== Ddx54 RNA helicase, Rattus norvegicus ==

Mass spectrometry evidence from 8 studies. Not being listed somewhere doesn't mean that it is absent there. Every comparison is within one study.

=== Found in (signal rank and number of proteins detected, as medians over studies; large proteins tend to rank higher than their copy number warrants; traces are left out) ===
• heart primordium — #1800 of 7200 (1 study)
• bone marrow mesenchymal stromal cells — #2400 of 7300 (1 study)
• primitive heart tube — #2800 of 7100 (1 study)
• R28 cells — #2700 of 4200 (1 study)
• spermatids — #2700 of 4200 (1 study)
• INS-1 cells — #2900 of 5000 (1 study)
• INS-1E cells — #5700 of 10000 (1 study)

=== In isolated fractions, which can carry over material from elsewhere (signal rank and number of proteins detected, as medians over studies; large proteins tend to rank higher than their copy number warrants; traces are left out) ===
• L6 myoblasts, membranes — #770 of 6200 (1 study)
• INS-1E cells, nucleus — #1500 of 9300 (1 study)

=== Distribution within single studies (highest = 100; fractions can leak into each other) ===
• fractions of INS-1E cells: nucleus 100, whole 8, membranes 2

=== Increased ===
• colonic epithelial cells isolated from male Wistar Munich rats; bile acid diet (1% w/w, 10 days) vs control diet: 1.4× (n=5)

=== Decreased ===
• membrane-enriched fraction of rat L6 myoblast cell line differentiated into myotubes; 3 days of differentiation vs undifferentiated myoblasts: 1.7× (n=3)
• membrane-enriched fraction of rat L6 myoblast cell line differentiated into myotubes; 7-day myotubes vs undifferentiated myoblasts: 2× (n=3)

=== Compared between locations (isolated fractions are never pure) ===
• Rattus norvegicus INS-1E cells; membrane fraction vs total lysate: 4.3× lower (n=3)
• Rattus norvegicus INS-1E cells; nucleus vs total lysate: 12× higher (n=3)